**EXPB3 (Expansin-B3), Arabidopsis thaliana [Q9M0I2]**

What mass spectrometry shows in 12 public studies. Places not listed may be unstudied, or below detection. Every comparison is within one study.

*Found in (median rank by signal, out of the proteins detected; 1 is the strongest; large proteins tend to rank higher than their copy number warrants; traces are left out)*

- root — #1000 of 6200 (4 studies, 750 to 2300)
- cultured cells — #1800 of 3500 (1 study)
- leaf — #2300 of 4300 (1 study)
- seedling — #2600 of 5000 (2 studies, 2500 to 2800)
- shoot — #3100 of 5200 (2 studies, 2500 to 3600)
- whole plant — #4600 of 10000 (1 study)

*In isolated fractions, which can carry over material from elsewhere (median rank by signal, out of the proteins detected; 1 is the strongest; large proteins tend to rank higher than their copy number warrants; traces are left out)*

- inflorescence, nuclei-enriched extract — #720 of 3200 (1 study)

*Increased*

- 24 h white light vs 0 h (etiolated), in whole seedlings of Arabidopsis thaliana Col-0 grown 3 days in the dark: 11-fold (n=3)
- 48 h white light vs 0 h (etiolated), in whole seedlings of Arabidopsis thaliana Col-0 grown 3 days in the dark: 17-fold (n=3)
- 72 h white light vs 0 h (etiolated), in whole seedlings of Arabidopsis thaliana Col-0 grown 3 days in the dark: 19-fold (n=3)
- 96 h white light vs 0 h (etiolated), in whole seedlings of Arabidopsis thaliana Col-0 grown 3 days in the dark: 24-fold (n=3)

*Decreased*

- ciaf1-1 mutant vs wild type Col-0, in leaves of mature rosette of Arabidopsis thaliana: 1.3-fold (n=2)
- 10 mM KNO3 vs 1 mM KNO3, in Col-0 wild type, in roots of 11-day-old Arabidopsis thaliana seedlings: 1.6-fold (n=4)
- 150 mM NaCl for 2 days vs untreated, in Col-0, in seedlings of Arabidopsis thaliana Col-0: quantified only in Col-0 control (n=3)
- lon1-1 mutant vs wild type Col-0, in 8-day-old dark-grown seedlings of Arabidopsis thaliana: 3.4-fold (n=3)